## Znrd2 Protein ZNRD2, Mus musculus

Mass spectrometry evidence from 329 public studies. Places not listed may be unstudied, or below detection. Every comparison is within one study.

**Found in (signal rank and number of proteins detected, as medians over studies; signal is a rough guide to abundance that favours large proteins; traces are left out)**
• small cell lung cancer cells; #440 of 5700 (1 study)
• BMA3.1A7 cells; #790 of 5500 (1 study)
• lung adenocarcinoma cells; #850 of 5500 (1 study)
• Hepa 1-6 cells; #1000 of 7800 (1 study)
• full-grown oocytes; #570 of 2200 (1 study)
• round spermatids; #1100 of 6100 (2 studies, 940 to 1300)
• primary myoblasts; #1100 of 6000 (1 study)
• Pfa1 cells; #940 of 4100 (1 study)
• pancreatic cancer cells; #1200 of 7100 (1 study)
• immortalized bone marrow-derived macrophages; #1000 of 4300 (4 studies, 210 to 1800)
• CD8+ T cells; #1300 of 6700 (8 studies, middle half 990 to 1900)
• 2-cell embryo; #770 of 2200 (1 study)
• 1-cell embryo; #840 of 2500 (1 study)
• mIMCD-3 cells; #1200 of 5100 (2 studies, 1200 to 1300)
• ML-1 cells; #1600 of 7000 (1 study)
• ovary; #1700 of 7900 (1 study)
• IMG microglial cells; #1700 of 7700 (2 studies, 1700 to 1800)
• pancreatic cancer organoids; #1400 of 5100 (1 study)
• preCFU-E bone marrow progenitors; #1400 of 4400 (1 study)
• RIL-175 cells; #900 of 1900 (1 study)
• BV-2 cells; #1600 of 6000 (5 studies, 800 to 2900)
• embryonic stem cells; #1500 of 5000 (23 studies, middle half 890 to 2300)
• E0771 cells; #1600 of 6000 (1 study)
• blood progenitor cells; #1900 of 8300 (1 study)
• morula; #1400 of 4300 (2 studies, 650 to 2200)
• pluripotent stem cells; #1800 of 7000 (1 study)
• pre-B cells; #1200 of 3100 (1 study)
• oocytes and preimplantation embryos; #1100 of 2600 (1 study)
• NIH-3T3 cells; #1500 of 4900 (7 studies, 580 to 2700)
• Ba/F3 cells; #1400 of 4300 (2 studies, 1200 to 1700)
• spermatocytes; #1900 of 7000 (1 study)
• AML12 cells; #1400 of 4100 (3 studies, 860 to 1500)
• kidney medullary cells; #1500 of 4200 (1 study)
• pancreatic epithelial cells; #1700 of 5400 (1 study)
• intestine; #2100 of 7800 (2 studies, 1600 to 2500)
• MII oocytes; #1700 of 5200 (3 studies, 820 to 3200)
• embryo; #1700 of 5400 (2 studies, 1500 to 1900)
• skeletal muscle; #1900 of 6500 (3 studies, 1900 to 3200)
• retinal progenitor cells; #1700 of 4700 (1 study)
• olfactory bulb; #1800 of 5200 (2 studies, 1600 to 1900)
• testis; #2000 of 6600 (6 studies, 1300 to 2700)
• intestinal organoids; #1600 of 4400 (2 studies, 1200 to 2100)
• cerebellum; #1800 of 5500 (3 studies, 1400 to 1900)
• C2C12 myotubes; #1500 of 3600 (1 study)
• corpus callosum; #1700 of 4500 (1 study)
• germinal vesicle oocytes; #1600 of 3800 (2 studies, 960 to 2100)
• embryonic fibroblasts; #1900 of 5500 (19 studies, middle half 1600 to 2700)
• oocytes; #1200 of 2400 (4 studies, 280 to 3900)
• cardiac outflow tract; #2000 of 6200 (1 study)
• NCU10K cells; #1600 of 3600 (1 study)
• fibroblasts; #1800 of 4800 (1 study)
• spinal cord stem cell cultures; #2300 of 7700 (1 study)
• reticulocytes; #1300 of 2500 (1 study)
• 4-cell embryo; #1600 of 3600 (2 studies, 860 to 2400)
• preMegE bone marrow progenitors; #1800 of 4200 (1 study)
• sperm; #1800 of 4200 (3 studies, 720 to 2400)
• mammary tumor cells; #1400 of 2800 (2 studies, 930 to 1900)
• Hoxb8 progenitor cells; #1900 of 4800 (1 study)
• calvarial osteoblasts; #1900 of 4800 (1 study)
• somites; #2400 of 7500 (1 study)
• anterior presomitic mesoderm; #2400 of 7500 (1 study)
• 8-cell embryo; #1800 of 3900 (2 studies, 870 to 2700)
• head; #2200 of 5800 (1 study)
• posterior presomitic mesoderm; #2500 of 7400 (1 study)
• MutuDC cells; #2300 of 6400 (1 study)
• lung fibroblasts; #2500 of 7100 (1 study)
• neuroblastoma tumor; #2700 of 8200 (2 studies, 2200 to 3200)
• stomach; #2700 of 8000 (2 studies, 2000 to 3300)
• muscle stem cells; #2500 of 6900 (1 study)
• RAW264.7 cells; #2200 of 5300 (3 studies, 2100 to 3200)
• lens; #1700 of 3200 (1 study)
• hematopoietic progenitor cells; #2500 of 6600 (1 study)
• renal proximal tubule cells; #1400 of 2000 (1 study)
• T-cell blasts; #2000 of 4100 (1 study)
• spleen; #2900 of 8200 (6 studies, 2300 to 4800)
• CT26 cells; #1400 of 2100 (1 study)
• embryonic cerebral cortex; #2500 of 6200 (2 studies, 1500 to 3600)
• brown adipose tissue; #2500 of 6000 (4 studies, 1300 to 5500)
• spermatogonia; #2500 of 5900 (2 studies, 2500 to 2600)
• GT1-7 cells; #2000 of 3700 (1 study)
• hypothalamus; #2800 of 7100 (2 studies, 2200 to 3400)
• thymus; #3000 of 7800 (3 studies, 2300 to 4000)
• neocortex; #2400 of 5100 (1 study)
• colon epithelial cells; #2800 of 6800 (3 studies, 1100 to 3400)
• glomerulus; #2900 of 7400 (2 studies, 2000 to 3800)
• neural stem cells; #2200 of 4000 (3 studies, 1200 to 2900)
• muscle satellite cells; #1800 of 2700 (1 study)
• neural progenitor cells; #2300 of 4600 (2 studies, 1500 to 3200)
• cytotoxic T cells; #2800 of 6600 (5 studies, 2400 to 4500)
• activated splenocytes; #2400 of 5000 (1 study)
• striatum; #2800 of 6100 (4 studies, 2100 to 5700)
• spinal cord; #2100 of 3500 (3 studies, 1800 to 4600)
• intestinal crypts; #2300 of 4100 (1 study)
• T cells; #3100 of 6800 (2 studies, 2200 to 3900)
• mast cells; #3000 of 6600 (1 study)
• Paneth cells; #2500 of 4600 (1 study)
• liver; #3000 of 6400 (28 studies, middle half 2800 to 3300)
• late 2-cell embryo; #2700 of 5200 (2 studies, 1800 to 3600)
• hippocampus; #2900 of 5800 (17 studies, middle half 2700 to 3600)
• Hoxb8-derived macrophages; #2700 of 5100 (2 studies, 2500 to 2900)
• CD4+ T cells; #3100 of 6600 (4 studies, 2000 to 4300)
• bone marrow-derived macrophages; #2700 of 5100 (3 studies, 2000 to 3500)
• heart; #2800 of 5400 (6 studies, 1500 to 4500)
• Paneth cells (Mus musculus with Salmonella enterica); #2600 of 4600 (1 study)
• cortical neurons; #3000 of 6000 (3 studies, 2200 to 5300)
• muscle-tendon junction; #2300 of 3400 (1 study)
• nucleus accumbens; #2900 of 5400 (1 study)
• blastocyst; #2800 of 5100 (2 studies, 1800 to 3800)
• late 1-cell embryo; #2900 of 5200 (2 studies, 2200 to 3600)
• B16-F10 cells; #3500 of 7400 (1 study)
• hippocampal neurons; #3500 of 7300 (2 studies)
• colon; #4000 of 8800 (3 studies, 2500 to 4100)
• heart left ventricle; #2700 of 4200 (1 study)
• gastruloids; #3000 of 5000 (1 study)
• astrocytes; #3500 of 6800 (2 studies, 3200 to 3800)
• retina; #2900 of 4500 (3 studies, 2100 to 3700)
• cortico-hippocampal neurons; #2700 of 4000 (1 study)
• reprogrammed hepatocytes; #2600 of 3800 (1 study)
• embryo head; #3700 of 7400 (1 study)
• brain; #3300 of 6000 (18 studies, middle half 2500 to 3700)
• bone marrow pro/pre-B cells; #2800 of 4200 (1 study)
• spinal cord neural stem cells; #3200 of 5400 (1 study)
• LM3 cells; #3300 of 5800 (1 study)
• immortalized macrophages; #3100 of 4900 (1 study)
• subcutaneous white adipose tissue; #3700 of 6900 (2 studies, 2500 to 4800)
• pancreas; #3800 of 7400 (2 studies, 2700 to 4900)
• B cells; #3800 of 7500 (1 study)
• Neuro-2a cells; #3800 of 7200 (2 studies, 3400 to 4200)
• pancreatic islets; #3500 of 5900 (3 studies, 3000 to 4000)
• iKras PDAC cells; #3200 of 5100 (1 study)
• Th2 cells; #3800 of 7200 (1 study)
• activated B cells; #4000 of 7800 (2 studies, 3600 to 4400)
• lymph node T cells; #3800 of 7000 (1 study)
• brain endothelial cells; #3400 of 5500 (1 study)
• hepatoma cells; #4300 of 8600 (1 study)
• lung; #4300 of 8400 (3 studies, 4000 to 4600)
• femur; #3700 of 6200 (1 study)
• dorsal root ganglion; #4100 of 7600 (2 studies, 3400 to 4800)
• forearm bone; #3800 of 6400 (1 study)
• cerebral cortex; #4000 of 7000 (5 studies, 1400 to 5600)
• bEnd.3 cells; #3500 of 5300 (2 studies, 3400 to 3600)
• kidney; #4300 of 7700 (6 studies, 3000 to 7000)
• kidney tubules; #4000 of 6600 (1 study)
• bone marrow inflammatory monocytes; #4100 of 6700 (1 study)
• liver sinusoidal endothelial cells; #4000 of 6500 (1 study)
• J774A.1 cells; #3900 of 5900 (1 study)
• hepatocytes; #4400 of 7600 (3 studies, 730 to 5000)
• prefrontal cortex; #4000 of 6300 (2 studies, 3900 to 4100)
• MH22a cells; #4100 of 6300 (1 study)
• gonadal white adipocytes; #4500 of 7600 (1 study)
• NSC-34 cells; #4100 of 6300 (1 study)
• pelvis; #4100 of 6100 (1 study)
• thalamus; #5900 of 8800 (1 study)
• kidney glomerulus; #5900 of 8800 (1 study)

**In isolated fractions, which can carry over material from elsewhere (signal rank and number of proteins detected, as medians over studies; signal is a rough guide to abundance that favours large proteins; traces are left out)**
• mesothelial cells, cytosol; #510 of 4200 (1 study)
• small intestinal epithelial cells, cytosol; #790 of 4900 (1 study)
• iKras PDAC cells, OOPS organic phase; #620 of 2600 (1 study)
• hepatic stellate cells, cytosol; #750 of 3100 (1 study)
• bone marrow, cytoplasm; #1500 of 8000 (1 study)

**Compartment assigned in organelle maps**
• cytosol; E14TG2a cells

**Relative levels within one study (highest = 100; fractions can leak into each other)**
• MII oocytes 100, late 2-cell embryo 66, late 1-cell embryo 62, morula 50, down to blastocyst 22
• BV-2 cells 100
• fractions of neural stem cells: cytosol 100, whole 44, nucleus 9

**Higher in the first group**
• activated vs naive [primary B cells from mouse lymph nodes]: quantified only in Activated control (n=3)
• LPS and IL-4 (24 h) vs naive [CD19+ B cells sorted from lymph nodes of adult C57BL/6 mice]: 1.7-fold (n=3)
• anti-CD40 (40 h) vs naive [B cells purified from lymph nodes of adult C57BL/6 mice]: 3.5-fold (n=3)
• anti-CD40 + IL-4 (40 h) vs naive [B cells purified from lymph nodes of adult C57BL/6 mice]: 6-fold (n=3)
• anti-IgM (40 h) vs naive [B cells purified from lymph nodes of adult C57BL/6 mice]: 13-fold (n=3)
• anti-IgM + anti-CD40 (40 h) vs naive [B cells purified from lymph nodes of adult C57BL/6 mice]: 16-fold (n=3); this study has 2 more such comparisons
• leukemia with homozygous mutant IL7R vs control pro/pre-B cells [sorted CD45-intermediate B220-intermediate IgM-negative pro- and pre-B cell precursors from bone marrow of mice]: 1.5-fold (n=3)
• FOXK1 overexpression vs empty vector, non-stimulated [primary CD4+ T cells from mice transduced with a Foxk1 vector vs primary CD4+ T cells from mice transduced with an empty vector]: 1.7-fold (n=4)
• CD3/CD28 activation for 24 h vs non-stimulated, empty vector [primary CD4+ T cells from mice transduced with an empty vector]: 2.6-fold (n=4)
• CD3/CD28 activation for 48 h vs non-stimulated, empty vector [primary CD4+ T cells from mice transduced with an empty vector]: 3.8-fold (n=4)
• CD3/CD28 stimulation for 48 h vs not stimulated, Foxk1 knockout [CD8+ T cells from wild-type mice]: 3.5-fold (n=4)
• DSS colitis day 80 vs healthy [decellularized extracellular matrix of colon from mice]: 2.5-fold (n=5)
• 24 h of epiblast-like cell induction vs untreated [mouse embryonic stem cells (E14TG2a) differentiated towards epiblast-like cells]: 2.1-fold (n=4)
• 48 h of epiblast-like cell induction vs untreated [mouse embryonic stem cells (E14TG2a) differentiated towards epiblast-like cells]: 4.4-fold (n=4)
• 72 h of epiblast-like cell induction vs untreated [mouse embryonic stem cells (E14TG2a) differentiated towards epiblast-like cells]: 3.4-fold (n=4)
• serum/LIF steady state vs 2iL ground state [mouse E14Tg2a embryonic stem cells]: 7.3-fold (n=3)
• epiblast-like stem cells (72 h) vs 2iL ground state [mouse E14Tg2a embryonic stem cells]: 5.4-fold (n=3)
• 2iL to serum/LIF for 1 day vs 2iL [mouse E14Tg2a embryonic stem cells]: 4.8-fold (n=3)
• 2iL to serum/LIF for 3 days vs 2iL [mouse E14Tg2a embryonic stem cells]: 5.4-fold (n=3); this study has 2 more such comparisons
• epiblast-like cells (48 h differentiation) vs naive embryonic stem cells, both wild type [epiblast-like cells differentiated for 48 h from mouse J1 embryonic stem cells vs naive mouse J1 embryonic stem cells cultured in 2i/LIF]: 3.2-fold (n=3)
• 48 h vs 0 h [mouse embryonic stem cell-derived gastruloids]: 2.8-fold (n=3)
• 72 h vs 0 h [mouse embryonic stem cell-derived gastruloids]: 1.8-fold (n=3)
• Bud23 knockout (Mck-Cre) vs Cre-negative littermate control [hearts of 26-day-old Bud23 fl/fl mice]: quantified only in Bud23 knockout (n=3)
• Kras G12D induction (doxycycline 24 h) vs uninduced [organic phase (non-RNA-bound) protein fraction (OOPS) of mouse iKras pancreatic ductal adenocarcinoma cells]: 1.6-fold (n=8)
• LPS (6 h) vs untreated [immortalized mouse macrophages (wild type)]: 2.2-fold (n=3)
• LPS (24 h) vs untreated [immortalized mouse macrophages (wild type)]: 2.1-fold (n=3)
• LPS (6 h) vs untreated, in MARCKS knockout cells [immortalized mouse macrophages with CRISPR MARCKS knockout]: 2.2-fold (n=3)
• LPS (24 h) vs untreated, in MARCKS knockout cells [immortalized mouse macrophages with CRISPR MARCKS knockout]: 1.9-fold (n=3)
• wild-type Citrobacter rodentium infection vs uninfected [intestinal epithelial cells isolated from the colon of mice]: 1.5-fold (n=2)
• HCC recurrence vs no recurrence [distant normal liver tissue of mice with hepatocellular carcinoma]: 1.9-fold (n=7)
• low arginine vs normal arginine medium, both with DMSO [mouse MBEC4 brain microvascular endothelial cells]: 2.2-fold (n=3)
• low arginine vs normal arginine medium, both with GCN2iB [mouse MBEC4 brain microvascular endothelial cells]: 1.9-fold (n=3)
• 24 h activation with anti-CD3/CD28 vs resting, young mice [naive CD4+ T cells purified from spleens of mice]: quantified only in young activated (n=3)
• valinomycin vs vehicle [mouse NIH-3T3 fibroblasts]: 2.3-fold (n=3)
• round spermatids vs late diplotene spermatocytes [sorted male germ cells from mouse testis]: 1.6-fold (n=3)
• cold (5 °C) vs thermoneutral (30 °C), 3 weeks [subcutaneous white adipose tissue of male C57BL/6J mice]: 1.5-fold (n=5)
• high-fat diet vs control diet [visceral white adipose tissue of adult male C57BL/6 mice]: 1.7-fold (n=6)
• IL-1β and IL-23 (psoriatic) vs IL-7 alone (homeostatic) [in vitro-expanded IL-17-producing γδ T cells from mouse lymph nodes]: 1.8-fold (n=12)

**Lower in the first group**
• rapamycin vs no rapamycin, both with anti-IgM + anti-CD40 + IL-4 [primary B cells from mouse lymph nodes, activated in culture]: 2.7-fold (n=3)
• blastocyst vs full-grown oocyte [blastocysts from C57BL/6J female x PWK/PhJ male mice, cultured in vitro from 8-cell embryos vs full-grown oocytes of C57BL/6J female mice]: 6.3-fold (n=2)
• Zbed6 knockout vs wild type [C2C12 mouse myoblast cells]: 1.6-fold
• FOXK1 overexpression vs empty vector, both activated with CD3/CD28 for 48 h [primary CD4+ T cells from mice transduced with a Foxk1 vector vs primary CD4+ T cells from mice transduced with an empty vector]: 1.8-fold (n=4)
• C. rodentium-attached vs non-attached cells, wild-type infection at 6 dpi [EpCAM+ colonic epithelial cells sorted from distal colon of C57BL/6 mice]: 1.5-fold (n=3)
• 2i + LIF medium vs serum + LIF medium [46C mouse embryonic stem cells]: 1.8-fold (n=2)
• Elp3 knockout vs control, both with 50 nM rapamycin [mouse EPP2 pancreatic cancer cells with doxycycline-induced Cas9]: 1.7-fold (n=5)
• 96 h vs 0 h [mouse embryonic stem cell-derived gastruloids]: 1.5-fold (n=3)
• day 4 neutrophils vs day 0 progenitors, control cells [neutrophils differentiated from mouse Hoxb8 cells for 4 days vs mouse Hoxb8 cell-derived progenitors, before differentiation]: quantified only in d0 control (n=3)
• differentiated enterocyte-like state (Wnt inhibition with IWP-2) vs crypt-like state (Wnt stimulation with CHIR99021) [mini-gut organoids grown from mouse Lgr5+ intestinal stem cells in Matrigel]: 1.9-fold (n=3)
• differentiated (Wnt inhibition, IWP-2) vs crypt-like (Wnt stimulation, CHIR99021) [mini-gut organoids grown in Matrigel from mouse Lgr5+ intestinal stem cells]: 1.9-fold (n=3)
• 30% caloric restriction vs ad libitum feeding, both with vehicle [kidney of adult male C57Bl6 mice]: quantified only in ad libitum (n=5)
• K6W-Ub transgenic vs wild type, at postnatal day 1 [whole lenses of postnatal day 1 C57BL/6J mice]: 1.4-fold (n=3)
• Slc6a6 (TauT) knockout vs wild type [Lin-negative leukemia stem cells sorted from spleens of leukemic mice]: 1.6-fold (n=5)
• IgE and IL-33 vs untreated [cultured primary mouse mast cells]: 1.6-fold (n=4)
• postnatal day 15 vs day 10 [oocytes isolated from mouse ovaries]: 1.9-fold (n=6)
• 24 h 2D culture of primary hepatocytes vs whole liver [primary hepatocytes isolated from liver of adult male C57BL/6NTac mice and 2D-cultured vs liver of adult male C57BL/6NTac mice]: 2.4-fold (n=8)
• Pkp2 conditional knockout vs control [right ventricle of mice]: 1.5-fold (n=5)
• dietary restriction vs ad libitum feeding [small intestinal crypts of young mice]: 1.9-fold (n=4)
• early diplotene vs late pachytene spermatocytes [sorted male germ cells from mouse testis]: 1.6-fold (n=3)
• human aromatase overexpression (AROM+) vs wild type [testis of 11-month-old male mice]: 1.8-fold (n=3)
• NHWD870 (4 mg/kg, 3 weeks) vs untreated [testis of six-week-old male C57 mice]: 1.4-fold (n=3)

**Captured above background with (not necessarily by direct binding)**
• wild-type bait pull-down vs control pull-down [affinity pull-downs from cultured mouse cells]: quantified only in wild-type bait (n=3)
• IFT140 pull-down vs GFP control pull-down, in wild-type embryos [immunoprecipitates from E11.5 mouse embryos]: 44-fold (n=6)
• IFT140 pull-down vs GFP control pull-down, in Wdr35 knockout embryos [immunoprecipitates from E11.5 mouse embryos]: 19-fold (n=6)
• KLF5 antibody pull-down vs IgG control [anti-KLF5 and control IgG immunoprecipitations from mouse E14 embryonic stem cells]: quantified only in ESC KLF5 (n=3)
• R3 peptide pull-down vs A3 control peptide pull-down [pull-downs with biotinylated peptides from sciatic nerve axoplasm of mice]: 7.2-fold (n=3)
• KLF5 antibody pull-down vs IgG control [anti-KLF5 and control IgG immunoprecipitations from mouse trophoblast stem cells]: 45-fold (n=3)

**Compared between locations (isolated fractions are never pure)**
• isolated brain endothelial cells vs full brain tissue [Mus musculus]: 2.2-fold lower (n=4)
• BFP-positive vs reporter-negative cells [FACS-sorted cells from mouse embryonic stem cell-derived gastruloids]: quantified only in BFP-positive (n=3)
• kidney vs liver, ZT4 [Mus musculus nuclear extract]: 1.8-fold higher (n=3)
• nucleus vs whole cell input [mouse neural stem cells]: 4.4-fold lower (n=4)
• nucleus vs cytosol [mouse neural stem cells]: 10-fold lower (n=4)
• preCFU-E vs preMegE, both wild type [Mus musculus]: 1.6-fold higher (n=3)
• TIS vs parental cell lysate [Mus musculus T-cell blasts]: 2.1-fold lower (n=3)
• exosomes vs parental cell lysate [Mus musculus T-cell blasts]: 12-fold lower (n=3)
• TIS vs parental cell lysate [Mus musculus T-cell blasts]: 7.3-fold lower (n=3)

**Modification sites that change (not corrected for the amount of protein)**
• S104 phosphorylation (P56873): insulin (100 nM, 10 min) vs no insulin, in MPQ-treated cells [mouse 3T3-L1 adipocytes differentiated in culture]: 32-fold higher (n=4)
• S104 phosphorylation (P56873): dexamethasone vs untreated, both insulin-stimulated [mouse 3T3-L1 adipocytes differentiated in culture]: 16-fold lower (n=4)
• S115 phosphorylation (P56873): insulin (100 nM, 10 min) vs no insulin, in dexamethasone-treated cells [mouse 3T3-L1 adipocytes differentiated in culture]: 12-fold lower (n=4)